**Lipids of the hypothalamus in aged C57BL/6N mice (reversed-phase positive mode) [1-219 of 658]**

Hypothalamus was dissected from 92-week-old wild-type C57BL/6N mice of both sexes after saline perfusion. Lipids were extracted with methanol and MTBE and profiled by reversed-phase liquid chromatography with positive-mode electrospray mass spectrometry.

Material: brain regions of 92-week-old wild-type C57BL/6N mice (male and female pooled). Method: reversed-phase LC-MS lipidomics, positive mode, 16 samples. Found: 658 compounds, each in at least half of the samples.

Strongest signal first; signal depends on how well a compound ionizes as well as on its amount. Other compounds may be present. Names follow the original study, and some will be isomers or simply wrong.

PC 16:0_18:1; PC 16:0_16:0; PC 16:0_18:0; SM 18:1;O2/18:0; PC 18:0_20:4; PC 16:0_22:6; PC 18:0_22:6; PC 18:1_18:1; PC 16:0_16:1; PC 18:1_20:4; PC 18:1_22:6; SM 18:2;O2/18:0; PC 14:0_16:0; PC 16:0_18:2; SM 42:2;O2; PE 38:6; PE 18:1_18:1; PE O-37:1 or PE P-37:0; PC O-34:1 or PC P-34:0; PC O-32:0; PE P-36:1 or PE O-36:2; Cer 18:1;O2/18:0; PE P-38:4 or PE O-38:5; PC P-32:0 or PC O-32:1.
PE P-18:1_22:4 or PE O-18:2_22:4; PC 16:0_20:3; PC 16:0_22:4; PE P-18:1_16:0 or PE O-18:2_16:0; DG 18:0_20:4; PC 18:0_22:4; Cholesterol; PE O-18:1_22:4 or PE P-18:0_22:4; PE P-18:1_20:1 or PE O-18:2_20:1; SM 20:1;O2/18:0; PE 18:0_22:4; PC 18:0_20:1; SM 18:1;O2/16:0; PC 17:0_18:1; Cer 18:2;O2/18:0; PE 36:4; PC 18:1_20:1; GlcCer 18:1;O2/24:1; PC 18:1_18:2; HexCer 18:2;O2/24:1; PS 18:1_18:1; PE P-36:4 or PE O-36:5; PC 16:0_17:1; DG 18:0_18:1.
SHexCer 18:1;O2/24:1; SM 18:1;O2/22:0; SM 15:0;O2/21:0; PC 20:1_20:4; PC 31:1; PC 15:0_16:0; PC O-34:0; HexCer 18:1;O2/22:0; HexCer 18:1;O2/18:0; GlcCer 42:1;O2; PS 18:0_22:4; PC 20:1_20:1; PE O-37:2 or PE P-37:1; PE O-38:6 or PE P-38:5; HexCer 18:1;O2/23:0; PC 18:0_18:0; DG 16:0_18:1; LPC 18:1; HexCer 18:1;O2/20:0; HexCer 18:1;O2/24:2; Cer 18:1;O2/24:1; HexCer 19:1;O2/24:1; PC O-36:3 or PC P-36:2; PC 18:1_20:3.
PC 42:7; LPC 16:0; PC O-38:1 or PC P-38:0; PI 36:4; HexCer 18:2;O2/22:0; CAR 16:0; PC 37:1; SM 40:2;O2; HexCer d41:2; PC 22:0_18:1; PC 38:3; PC 20:4_22:6; PC 16:0_22:5; PE P-18:1_20:2 or PE O-18:2_20:2; HexCer 18:1;O2/26:5; PE 18:0_22:5; PC O-36:2 or PC P-36:1; PE 18:1_20:3; PE 44:12; PC 36:1; PE O-40:4; LPE 22:6; PE O-34:1; LPE 18:1.
SM 18:1;O2/23:0; PE P-36:3 or PE O-36:4; Cer 20:1;O2/18:0; PC 38:2; PC 18:0_20:3; PC 17:0_20:4; PE 18:0_20:1; SM 42:0;O2; PC 22:6_22:6; PE 18:1_20:1; PI 34:0; PE 18:0_20:3; PC O-36:1 or PC P-36:0; PS 22:4_22:6; LPE 18:0; SM 42:1;O2; SM 36:1;O2; PC 37:2; SHexCer 18:1;O2/24:1;O; PC 16:0_24:4; DG 16:0_20:4; PC O-36:4 or PC P-36:3; PE P-18:1_20:3 or PE O-18:2_20:3; PC 41:2.
PC 18:1_24:1; Sphingosine; HexCer 18:1;O2/24:1; HexCer 18:0;O2/24:1; PC O-34:2 or PC P-34:1; HexCer 18:0;O3/21:1;O; PC 20:2_20:4; PG 16:0_18:1; DG 18:1_20:4; PC 34:0; PE 18:1_18:2; DG 16:0_18:0; SHexCer 18:1;O2/24:0;O; PE P-18:1_22:1 or PE O-18:2_22:1; PE O-39:5 or PE P-39:4; DG 18:0_22:6; PE O-38:5 or PE P-38:4; PE 16:1_18:1; PC 17:1_18:1; PC 20:4_20:4; PS 22:6_22:6; PE O-42:11; PI 40:6; TG 16:0_16:0_18:1.
SHexCer 18:1;O2/24:0; PC 36:4; PE O-36:1; PE O-40:10 or PE P-40:9; DG 18:1_18:1; DG 18:2_20:4; SM 38:0;O3; PC 17:0_22:6; PC 24:0_18:1; CAR 18:1; PE O-42:9 or PE P-42:8; SM 38:0;O2; DG 34:1; SM 40:0;O3; CAR 18:0; PE P-18:1_22:5 or PE O-18:2_22:5; PE P-16:0_24:4 or PE O-16:1_24:4; LPC 18:0; PC 18:0_22:5; PC 18:2_20:4; PC 18:0_24:4; PC 41:5; PC 21:0_18:1; SHexCer 18:1;O2/24:2.
TG 16:0_18:0_18:1; PC 37:0; PI 38:6; DG 18:0_20:1; PE O-40:5 or PE P-40:4; PC 20:0_20:4; PC O-38:6; LPE 20:1; PC O-39:7 or PC P-39:6; PS 18:0_20:1; Cer 18:1;O2/23:0; DG 16:0_16:0; SM 34:0;O2; HexCer 18:1;O2/25:0; TG 16:0_17:1_18:1; DG 18:0_18:0; PC 16:1_20:4; PC O-32:1 or PC P-32:0; HexCer 18:2;O2/23:0; PC O-38:3 or PC P-38:2; PC O-38:5; PE 42:7; PE P-20:0_20:4 or PE O-20:1_20:4; PE 19:0_18:1.
LPC 20:4; PC 16:0_17:0; PE 42:10; BMP 22:6_22:6; TG 50:0; PE O-40:6 or PE O-40:7; LPE O-18:1 or LPE P-18:0; SM 43:2;O2; PE O-42:10; PC 16:1_22:6; PC 36:5; PC O-36:0; TG 16:0_18:1_18:1; TG 14:0_16:0_18:0; DG 18:0_22:4; Cer 41:1;O2; LPE 20:4; PS 38:5; PC 38:1; DG 18:0_20:3; PI 36:1; PI 38:4; CAR 14:0; PS 40:2.
PS 38:3; Cer 18:2;O2/20:0; PC P-38:6 or PC O-38:7.

The list is led by phosphatidylcholines and sphingomyelins, including SM 18:1;O2/18:0 and the long-chain SM 42:2;O2 typical of myelin. Ether-linked PE plasmalogens and ceramides also rank high. Signal intensities in positive mode favour choline lipids over PE, PS and cholesterol.